**Caenorhabditis elegans F33D11.11 Major sperm protein**

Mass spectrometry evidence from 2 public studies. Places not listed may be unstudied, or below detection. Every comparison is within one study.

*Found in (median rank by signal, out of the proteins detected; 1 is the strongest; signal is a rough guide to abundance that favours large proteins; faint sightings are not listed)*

* L4 larva [no. 620 of 6000 (1 study)]
* whole body [no. 1100 of 5800 (2 studies, 730 to 1400)]

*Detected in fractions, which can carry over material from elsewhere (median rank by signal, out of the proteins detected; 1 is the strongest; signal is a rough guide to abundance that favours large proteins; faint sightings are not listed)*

* L4 larva, mitochondria [no. 230 of 5900 (1 study)]